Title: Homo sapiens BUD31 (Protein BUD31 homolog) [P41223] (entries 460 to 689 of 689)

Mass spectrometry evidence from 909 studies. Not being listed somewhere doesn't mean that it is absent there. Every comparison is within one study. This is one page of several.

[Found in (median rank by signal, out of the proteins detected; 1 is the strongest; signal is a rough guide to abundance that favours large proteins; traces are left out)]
- Burkitt lymphoma tumor  #2800 of 4900 (1 study)
- WM239A cells  #3400 of 7200 (1 study)
- A549-hACE2 cells  #3300 of 6700 (1 study)
- HFFF2 cells (Homo sapiens with Human betaherpesvirus 5)  #3300 of 6800 (1 study)
- HPAF-II cells  #2800 of 4900 (1 study)
- KGN cells  #2700 of 4600 (2 studies, 2700 to 2800)
- skull  #2900 of 5100 (1 study)
- BxPC-3 cells  #2400 of 3400 (1 study)
- A549-hACE2 cells (Homo sapiens with Severe acute respiratory syndrome coronavirus 2)  #3300 of 6700 (1 study)
- iPSC-derived astrocytes  #3400 of 6800 (4 studies, 2600 to 4300)
- HK-2 cells (Homo sapiens with Severe acute respiratory syndrome coronavirus 2)  #2700 of 4300 (1 study)
- LPS141 cells  #3300 of 6600 (1 study)
- cultured breast cell line  #3400 of 6900 (1 study)
- cervical squamous cell carcinoma cells  #3300 of 6300 (1 study)
- Capan-2 cells  #2900 of 4900 (1 study)
- SK-HEP-1 cells  #2500 of 3600 (1 study)
- pheochromocytoma cells  #2500 of 3600 (1 study)
- brain organoids (Homo sapiens with Oropouche virus)  #3000 of 5200 (1 study)
- cortical organoids  #3100 of 5500 (2 studies, 2400 to 3700)
- enteroids  #3300 of 6300 (1 study)
- liver  #3300 of 6300 (4 studies, 2900 to 3900)
- DU145 cells  #3300 of 6200 (2 studies, 2200 to 4300)
- peripheral blood mononuclear cells  #3300 of 6100 (4 studies, 3100 to 4100)
- iPSC-derived microglia  #3400 of 6700 (2 studies, 3200 to 3700)
- OVSAHO cells  #3000 of 5000 (1 study)
- coronary artery smooth muscle cells  #2700 of 4000 (1 study)
- melanoma  #3600 of 7400 (2 studies, 2600 to 4700)
- CaOV3 cells  #3000 of 5000 (1 study)
- bladder cancer cell lines  #3000 of 4900 (1 study)
- mesangial cells  #3500 of 6800 (1 study)
- SU.86.86 cells  #3800 of 7900 (1 study)
- monocyte-derived mature dendritic cells (Homo sapiens with Human alphaherpesvirus 2)  #2600 of 3800 (1 study)
- placenta barrier model  #3600 of 7000 (1 study)
- HL-60 cells  #3200 of 5700 (3 studies, 1600 to 3300)
- pancreatic stroma  #3100 of 5300 (1 study)
- SET-2 cells  #3300 of 5900 (1 study)
- primary hepatocytes  #3200 of 5400 (2 studies, 3100 to 3300)
- Calu-3 cells (Homo sapiens with Severe acute respiratory syndrome coronavirus 2)  #3700 of 7400 (3 studies, 3600 to 4500)
- metastatic pancreatic ductal adenocarcinoma tumor  #3600 of 7000 (1 study)
- retinal pigment epithelium  #3700 of 7100 (1 study)
- pancreatic stellate cells  #2800 of 4200 (1 study)
- CD4+ CAR-T cells  #3100 of 5100 (1 study)
- fibroblasts (Homo sapiens with Murine respirovirus)  #3800 of 7300 (1 study)
- liver metastasis  #3700 of 7000 (1 study)
- colorectal tumor  #3500 of 6100 (3 studies, 900 to 4300)
- KG-1a cells  #3500 of 6000 (1 study)
- intestinal epithelial cell monolayers  #3300 of 5500 (1 study)
- LS1034 cells  #4000 of 7900 (1 study)
- synovial membrane  #3800 of 7000 (1 study)
- U251 cells  #3300 of 5400 (1 study)
- EA.hy926 cells  #4000 of 7900 (2 studies, 3000 to 5000)
- pelvis bone marrow  #3400 of 5500 (1 study)
- breast tumor  #3400 of 5700 (2 studies, 2700 to 4200)
- dermal fibroblasts  #3600 of 6200 (4 studies, 2400 to 4700)
- tumor  #3600 of 6200 (1 study)
- ME-1 cells  #3500 of 5800 (1 study)
- HPNE cells  #3200 of 4900 (1 study)
- hESC-derived organoids  #3900 of 7200 (1 study)
- HFFF2 cells  #3800 of 6700 (1 study)
- organotypic epidermis  #3800 of 6700 (1 study)
- bronchoalveolar lavage fluid  #3200 of 4600 (1 study)
- dentate gyrus  #3200 of 4900 (1 study)
- induced hepatocytes  #3600 of 5900 (1 study)
- skin  #3200 of 4700 (1 study)
- myotubes  #3200 of 4800 (1 study)
- pancreas  #3700 of 6200 (3 studies, 1500 to 3900)
- kidney tubular epithelial cells  #4600 of 9200 (1 study)
- KURAMOCHI cells  #3400 of 5100 (1 study)
- HEK293T cells (Homo sapiens with Severe acute respiratory syndrome coronavirus 2)  #3500 of 5200 (1 study)
- TT cells  #4300 of 8100 (1 study)
- lung adenocarcinoma cells  #4100 of 7100 (2 studies, 2800 to 5400)
- craniopharyngioma  #3500 of 5300 (1 study)
- valve interstitial cells  #4200 of 7600 (1 study)
- esophagus  #3700 of 5900 (2 studies, 3400 to 4100)
- thoracic aorta  #4000 of 6800 (1 study)
- perirhinal cortex  #3400 of 4900 (1 study)
- stem cell-derived cerebral organoids  #3700 of 5600 (1 study)
- LNCaP AI cells  #4100 of 6700 (1 study)
- Huh7 cells (Homo sapiens with SARS coronavirus)  #4000 of 6500 (1 study)
- patient-derived tumoroids  #4200 of 6600 (1 study)
- myocardium  #4000 of 6000 (1 study)
- A549 cells (Homo sapiens with Influenza A virus)  #4800 of 8600 (3 studies, 2100 to 5800)
- testis  #4000 of 5700 (1 study)
- exocrine pancreas parenchyma  #4100 of 5900 (1 study)
- 2-cell embryo  #4200 of 6100 (1 study)
- liver sinusoidal endothelial cells  #4500 of 6800 (1 study)
- adrenal gland  #4500 of 6900 (2 studies, 4000 to 5000)
- white matter  #4500 of 6900 (1 study)
- Huh7 cells (Homo sapiens with MERS coronavirus)  #4600 of 6900 (1 study)
- colon organoids  #4800 of 7500 (1 study)
- JJN-3 cells  #5200 of 8400 (1 study)
- prefrontal cortex  #5400 of 8500 (1 study)
- NCI-H929 cells  #5400 of 8500 (1 study)
- osteosarcoma cells  #4900 of 7100 (1 study)

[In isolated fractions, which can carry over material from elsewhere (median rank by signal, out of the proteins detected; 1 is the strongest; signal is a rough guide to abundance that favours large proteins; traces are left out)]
- HEK293 cells, chromatin  #290 of 4500 (1 study)
- U2OS cells, chromatin  #530 of 3600 (2 studies, 470 to 590)
- HEK293F cells, nucleus  #710 of 5100 (1 study)
- MDA-MB-231 cells, nucleus  #710 of 4600 (1 study)
- HEK293 cells, Sarkosyl-soluble fraction  #630 of 3300 (1 study)
- HCT116 cells, nucleus  #630 of 2700 (1 study)
- pancreatic cancer cell lines, cell surface  #760 of 3600 (1 study)
- iPSC-derived cardiac fibroblast matrix, decellularized extracellular matrix  #970 of 5700 (1 study)
- KBM-7 cells, chromatin  #730 of 3200 (1 study)
- HEK293 cells, nucleoplasm  #1100 of 4000 (1 study)
- fibroblasts, nucleus  #1400 of 6600 (1 study)
- foreskin fibroblasts, nucleus  #1200 of 4500 (1 study)
- fibroblasts, nucleus (Homo sapiens with Murine respirovirus)  #1500 of 6600 (1 study)
- engineered vascular tissue, ECM-enriched extract (guanidine)  #1800 of 7800 (1 study)
- naive pluripotent stem cells, chromatin  #1600 of 5600 (1 study)
- K562 cells, NP-40-soluble fraction  #1600 of 5400 (1 study)

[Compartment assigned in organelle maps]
- nucleus  U2OS cells, NCI-H1568 cells, NCI-H727 cells, Flp-In 293 cells, HEK293 cells, THP-1 cells, iNeurons, CFBE41o- cells

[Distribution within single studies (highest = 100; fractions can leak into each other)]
- RS4;11 cells 100, NB4 cells 89, UT-7 cells 69, U-937 cells 59, down to ME-1 cells 29
- induced pluripotent stem cells 100, iPSC-derived endothelial cells 40, HUVEC 32
- U2OS cells 100, HCT116 cells 81, RPE1 cells 51, HEK293T cells 46
- AsPC-1 cells 100, MIA PaCa-2 cells 44, Panc 10.05 cells 36, SW1990 cells 33, down to PANC-1 cells 15
- fractions of neural stem cells: nucleus 100, whole 34, cytosol 27

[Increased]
- gemcitabine (20 nM, 24 h) vs untreated — human A375 melanoma cells — 1.7× (n=3)
- NS1 G184R vs NS1 G184 virus (F103/M106 background) — human A549 cells — 1.9× (n=6)
- NS1 G184R vs NS1 G184 virus (dsRNA-binding mutant, F103/M106 background) — human A549 cells — 1.7× (n=6)
- HIV-1 and SARS-CoV-2 co-infection vs mock — primary human brain astrocytes cultured from healthy cortical tissue — 1.3× (n=3)
- triple-negative breast tumor vs matched adjacent non-tumor tissue — surgically resected breast tissue from patients with triple-negative breast cancer — 2.8× (n=9)
- colorectal cancer tumor vs adjacent normal tissue — colon tissue from colorectal cancer patients — 1.7× (n=45)
- covalent PIN1 inhibitor CL41 vs DMSO — cultured human cells — 1.4× (n=2)
- E326K GCase overexpression vs empty vector — human Flp-In T-REx HEK293 cells inducibly expressing V5-FLAG-tagged GCase or empty vector — 1.3× (n=2)
- day 8 vs day 0 of neuronal differentiation — H9 human embryonic stem cells differentiating into induced neurons by NGN2 induction — 1.4× (n=2)
- day 10 vs day 0 of neuronal differentiation — H9 human embryonic stem cells differentiating into induced neurons by NGN2 induction — 1.8× (n=2)
- iPSC 201B7 vs parental dermal fibroblasts — human induced pluripotent stem cells 201B7 vs human dermal fibroblasts HDF1388 in culture — 2.8× (n=3)
- JC polyomavirus infection (day 21) vs mock infection — small extracellular vesicles from the supernatant of human iPSC-derived astrocytes — 2.6× (n=4)
- day 7 of differentiation vs day 0 iPSCs — human Ff-I01 iPSCs differentiated into hepatocyte-like cells in 2D culture — 1.5× (n=3)
- hepatocellular carcinoma tumor vs adjacent non-tumor tissue — liver tissue from patients with hepatocellular carcinoma — 2.3× (n=124)
- large cell neuroendocrine carcinoma vs adenocarcinoma — early-stage non-small cell lung cancer tumours — 1.4× (n=10)
- long-term estrogen-deprived (LTED) vs parental, both serum-starved and unstimulated — human MCF7 breast cancer cells — 1.5× (n=3)
- long-term estrogen deprivation vs parental regular medium — human MCF7 breast cancer cells — 1.6× (n=3)
- pancreatoblastoma vs acinar cell carcinoma — formalin-fixed paraffin-embedded pancreas tissue from people — 1.5× (n=10)
- 10 µM TBBPA vs DMSO (4 days) — in vitro differentiated human SGBS adipocytes — 1.8× (n=4)
- 10 µM TCBPA vs DMSO (4 days) — in vitro differentiated human SGBS adipocytes — 1.9× (n=4)
- 10 µM TBBPA vs DMSO (8 days) — in vitro differentiated human SGBS adipocytes — 1.7× (n=4)
- 10 µM TCBPA vs DMSO (8 days) — in vitro differentiated human SGBS adipocytes — 1.9× (n=4)
- periprosthetic joint infection vs non-infectious arthroplasty failure — sonicate fluid from arthroplasty components removed at revision surgery from people — 1.7× (n=24)
- Semliki Forest virus infection vs mock — human THP-1 cells — 1.7× (n=4)

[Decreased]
- 6 Gy irradiation (48 h) vs untreated, in PBRM1 knockout cells — human 1BR3-hTERT immortalized fibroblasts — 1.3× (n=2)
- vemurafenib (24 h) vs untreated — human A375 melanoma cells — 1.5× (n=3)
- PR8 wild-type influenza A virus infection vs mock — human A549 cells — 1.6× (n=6)
- PR8 virus with NS1 F103/M106 infection vs mock — human A549 cells — 2.3× (n=6)
- bleomycin (60 ug/mL, 72 h) vs DMSO control — human A549 lung adenocarcinoma cells — 1.6× (n=5)
- prototypic OROV BeAn infection vs mock — brain organoids derived from human induced pluripotent stem cells — 1.6× (n=3)
- novel reassortant OROV infection vs mock — brain organoids derived from human induced pluripotent stem cells — 1.9× (n=3)
- SARS-CoV-2 infection (24 h) vs mock — human Calu-3 cells — 1.5× (n=3)
- HSV-1 infection 36 h vs 0 h — human gingival fibroblasts cultured in vitro — 1.6× (n=3)
- HSV-1 infection 48 h vs 0 h — human gingival fibroblasts cultured in vitro — 1.6× (n=3)
- HSV-1 infection 72 h vs 0 h — human gingival fibroblasts cultured in vitro — 1.6× (n=3)
- CSC-enriched spheroids in serum-free 3D culture vs adherent parental cells in serum-containing medium — human HCT116 colorectal cancer cells — 3.4× (n=3)
- SDHA knockout vs control — human HEK293 cells — 1.6× (n=3)
- miR-940 overexpression vs control pre-miR transfection — human HT-1080 fibrosarcoma cells — 2.1× (n=4)
- ionizing radiation-induced senescence vs proliferating cells — human hTERT RPE-1 retinal pigment epithelial cells — 2.6× (n=4)
- Zika virus infection vs mock, in empty-vector control cells — human Huh7.5 hepatoma cells transduced with lentivirus — 2.1× (n=4)
- day 7 vs day 0 of differentiation — human imBMEP-A immortalized bone marrow erythroid progenitor cells — 1.7× (n=8)
- replicative senescent vs proliferative, both ATP-supplemented — NP-40-soluble fraction of human IMR90 lung fibroblasts — 1.6× (n=4)
- Ngn2-induced neurons (18 days) vs hiPSCs — human hiPSC-derived Ngn2-induced neurons vs human hiPSCs — 2.3× (n=2)
- day 1 vs day 0 of neuronal differentiation — H9 human embryonic stem cells differentiating into induced neurons by NGN2 induction — 1.4× (n=2)
- day 6 vs day 0 of neuronal differentiation — H9 human embryonic stem cells differentiating into induced neurons by NGN2 induction — 1.5× (n=2)
- 9 days of differentiation vs undifferentiated iPSCs — human iPSC-derived NGN2-induced glial-free excitatory neurons (igNeurons) differentiated from iPSCs — 2× (n=3)
- day 40 neurons vs undifferentiated iPSCs — human iPSC-derived NGN2-induced glial-free excitatory neurons (igNeurons) differentiated from iPSCs — 5.7× (n=3)
- day 60 vs day 5 of maturation, wild type — human iPSC-derived cardiomyocytes — 2.9× (n=3)
- iPSC-derived endothelial cells (day 21) vs undifferentiated iPSCs — human iPSC-derived endothelial cells vs human induced pluripotent stem cells — 2.2× (n=3)
- HSV-1 (MOI 0.1, 5 days) vs mock infection — human iPSC-derived (KOLF2.1J) neurons differentiated for 21 days — 1.9× (n=3)
- HSV-1 (MOI 1, 5 days) vs mock infection — human iPSC-derived (KOLF2.1J) neurons differentiated for 21 days — 1.7× (n=3)
- day 21 of differentiation vs day 0 iPSCs — human Ff-I01 iPSCs differentiated into hepatocyte-like cells in 2D culture — 1.5× (n=3)
- ATP6V1E1 knockdown vs non-targeting control — lysosomes isolated by Lyso-IP from human K562 CRISPRi cells (total lysosomal extract) — 2.1× (n=3)
- 10-fold excess cysteine vs complete medium (24 h) — human K562 cells — 2.1× (n=4)
- day 34 vs day 22 of differentiation — kidney organoids differentiated from human induced pluripotent stem cells — 1.7× (n=3)
- differentiation day 3 (72 h) vs proliferating myoblasts (day -1) — immortalized human KM155C25 skeletal muscle satellite cells — 1.3× (n=3)
- differentiation day 4 (96 h) vs proliferating myoblasts (day -1) — immortalized human KM155C25 skeletal muscle satellite cells — 1.4× (n=3)
- compound T (48 h) vs DMSO — human LNCaP cells — 1.6× (n=3)
- cisplatin-resistant vs cisplatin-sensitive — human MDA-MB-231 triple-negative breast cancer cells — 1.6× (n=3)
- CD44 siRNA knockdown vs control — human MDA-MB-231 breast cancer cells — 1.4× (n=3)
- palbociclib (7 days) vs DMSO, in serum-containing medium — human MDA-MB-231 breast cancer cells — 2.3× (n=2)
- palbociclib (7 days) vs DMSO, serum-free medium for the last 24 h — human MDA-MB-231 breast cancer cells — 2× (n=3)
- palbociclib (7 days) vs DMSO — serum-free culture medium of human MDA-MB-231 breast cancer cells — 1.5× (n=3)
- IGF1 supplementation vs none, day 5 of differentiation — primary human myotubes differentiated in culture from skeletal muscle myoblasts in serum-free medium — 1.5× (n=4)
- IGF1 supplementation vs none, day 10 of differentiation — primary human myotubes differentiated in culture from skeletal muscle myoblasts in serum-free medium — 1.6× (n=4)
- day 10 vs day 1 of differentiation, with IGF1 — primary human myotubes differentiated in culture from skeletal muscle myoblasts in serum-free medium — 1.6× (n=4)
- BCL2 inhibitor (72 h) vs DMSO — human high-grade serous ovarian cancer cells — 1.7× (n=3)
- MEK inhibitor (72 h) vs DMSO — human high-grade serous ovarian cancer cells — 1.8× (n=3)
- wheldone (1 µM, 24 h) vs DMSO — human OVCAR3 ovarian cancer cells — 1.6× (n=3)
- day 8 vs day 0 of neuronal induction, 2D culture — human ReNcell neural stem cells differentiated into neurons — 1.5× (n=2)
- day 18 vs day 0 of neuronal induction, 2D culture — human ReNcell neural stem cells differentiated into neurons — 1.7× (n=2)
- day 18 vs day 0 of neuronal induction, 3D culture — human ReNcell neural stem cells differentiated into neurons — 1.3× (n=2)
- palbociclib 6 days vs 2 days — human RPE1 cells arrested in G1 with palbociclib — 1.3× (n=3)
- palbociclib alone (enlarged) vs palbociclib plus Torin1 for 6 days — human RPE1 cells arrested in G1 with palbociclib — 1.4× (n=3)
- enlarged cells vs contact-inhibited cells, both in palbociclib for 6 days — human RPE1 cells arrested in G1 with palbociclib — 1.5× (n=3)
- retinoic acid then retinoic acid plus TPA in 10% FBS for 6 days vs undifferentiated — human SH-SY5Y neuroblastoma cells — 1.5× (n=3)
- differentiation for 10 days vs undifferentiated, wild type — human SH-SY5Y neuroblastoma cells — 1.9× (n=3)
- acidic pH 6.4 vs pH 7.4, both in hypoxia — human SW1222 colorectal cancer cells — 1.6× (n=3)
- PMA-differentiated M0 macrophages vs undifferentiated THP-1 monocytes — PMA-differentiated human THP-1 macrophages vs human THP-1 cells — 1.7× (n=3)
- temozolomide for 6 days vs untreated — human U251 glioblastoma cells under continuous temozolomide treatment — 4.2× (n=5)
- temozolomide for 10 days vs untreated — human U251 glioblastoma cells under continuous temozolomide treatment — 1.6× (n=5)
- reconditioning with whole blood vs decellularized — tissue-engineered human veins — 2.1× (n=15)
- aging vs control — human WI-38 fibroblast cells — 2.8×

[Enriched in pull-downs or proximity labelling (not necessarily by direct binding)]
- UTP4-GFP pull-down vs control — anti-GFP pull-downs from human HCT116 cells — 3× (n=3)
- tLT330-BirA*Flag pull-down vs BirA*Flag alone — streptavidin pull-downs from human HEK293 cells — 3.3× (n=3)
- AMP-Rlig1 pull-down vs bead control, menadione-treated cells — pull-downs with recombinant AMP-Rlig1 from lysates of human HEK293 Rlig1-knockout cells vs pull-downs with beads alone from lysates of human HEK293 Rlig1-knockout cells — 5× (n=3)
- EGFP-RBM10 pull-down vs EGFP alone, both untreated — anti-GFP pull-downs from human HEK293T cells expressing EGFP-RBM10 vs anti-GFP pull-downs from human HEK293T cells expressing EGFP — quantified only in RBM10 untreated (n=3)
- anti-FUS IP vs anti-Flag control IP, FUS P525L mutant, arsenite-stressed — immunoprecipitates from human induced pluripotent stem cells — quantified only in P525L arsenite FUS IP (n=3)
- anti-BAF155 pull-down vs rabbit IgG control — co-immunoprecipitations from nuclear fractions of human LNCaP-AR cells — quantified only in BAF155 LNCaP-AR (n=2)
- SRSF7-GFP pull-down vs GFP alone, both with DMSO-free untreated cells — anti-GFP pull-downs from human MDA-MB-231 cells expressing SRSF7-GFP vs anti-GFP pull-downs from human MDA-MB-231 cells expressing GFP — 5.7× (n=4)
- CDK11 pull-down vs rabbit IgG, DMSO-treated cells — pull-downs from nuclear and chromatin lysates of human THP-1 cells — quantified only in CDK11 DMSO (n=3)
- CDK11 pull-down vs rabbit IgG, OTS964-treated cells — pull-downs from nuclear and chromatin lysates of human THP-1 cells — quantified only in CDK11 OTS964 (n=3)
- HA-RPB3 pull-down vs untagged control pull-down — anti-HA pull-downs of the chromatin fraction from human U2OS SPT6-AID cells — 2.7× (n=3)

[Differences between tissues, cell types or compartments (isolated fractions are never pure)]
- nucleus vs cytosol, resting cells — Homo sapiens CD4+ T cells — 3.4× higher (n=3)
- isolated cerebral vessels vs bulk cortical tissue — cortical brain tissue of healthy adult humans — 6.1× higher (n=4)
- nucleus vs cytoplasm in mock-infected cells — Homo sapiens cultured cells — 18× higher (n=4)
- foreskin fibroblasts vs H9 embryonic stem cells — Homo sapiens — 1.5× lower (n=3)
- foreskin fibroblasts vs HS980 embryonic stem cells — Homo sapiens — 1.4× lower (n=3)
- nuclear vs cytoplasmic fraction, mock-infected — Homo sapiens foreskin fibroblasts — 6.8× higher (n=3)
- nuclear fraction vs cytoplasmic fraction — Homo sapiens HEK293F cells — 13× higher (n=4)
- microsomes vs cell lysate — human HEK293T cells expressing cleavable epitope-tagged SEC61b — 2.2× higher (n=3)
- HT-29 cells vs iPSCs — Homo sapiens — 1.4× higher (n=3)
- HUVECs vs iPSCs — Homo sapiens — 2.8× lower (n=3)
- CD44-negative GLAST-negative oligodendrocyte-like cells vs CD44-positive GLAST-positive astrocyte-like cells — sorted cells of the IDH1-mutant astrocytoma-derived line LGG275 after growth factor withdrawal — 1.7× higher (n=3)
- low-density vs normal-density neutrophils, both from G-CSF-treated donors — Homo sapiens — 2.1× higher (n=6)
- nucleus vs whole cell input — human neural stem cells — 3× higher (n=4)
- nucleus vs cytosol — human neural stem cells — 3.7× higher (n=4)
- hSYN1::dTomato+ neurons vs SOX2::EGFP+ progenitors at day 40 — Homo sapiens — 1.4× higher (n=3)
- SCC-25 cells vs HSC-6 cells — Homo sapiens — 1.6× lower (n=3)
- skull vs pelvis — Homo sapiens — 1.5× lower (n=15)
- small extracellular vesicles vs cell lysate — human SW480 colorectal cancer cells — quantified only in SW480 lysate (n=3)
- small membrane-bound remnants vs cell lysate — human SW480 colorectal cancer cells — quantified only in SW480 lysate (n=3)

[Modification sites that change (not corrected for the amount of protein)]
- Y97 phosphotyrosine (P41223): ETC-159 (56 h) vs vehicle — orthotopic xenograft tumours of human HPAF-II pancreatic cancer cells in NSG mice — 1.8× lower (n=5)